# fadN (Probable 3-hydroxyacyl-CoA dehydrogenase), Bacillus subtilis

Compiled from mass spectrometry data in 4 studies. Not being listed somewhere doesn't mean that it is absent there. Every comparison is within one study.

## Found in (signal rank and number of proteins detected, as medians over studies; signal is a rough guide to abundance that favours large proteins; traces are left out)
* cultured cells — no. 730 of 1700 (3 studies, 31 to 1100)
* pellicle biofilm — no. 1500 of 2500 (1 study)

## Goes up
* Bacillus subtilis 168 cells grown in LB; transition phase vs late exponential phase, ymcA deletion: 3.4× (n=4)
* pellicle biofilm of Bacillus subtilis NCIB 3610; 20 h vs 8 h of biofilm growth: 2× (n=3)
* pellicle biofilm of Bacillus subtilis NCIB 3610; 32 h vs 8 h of biofilm growth: 5.5× (n=3)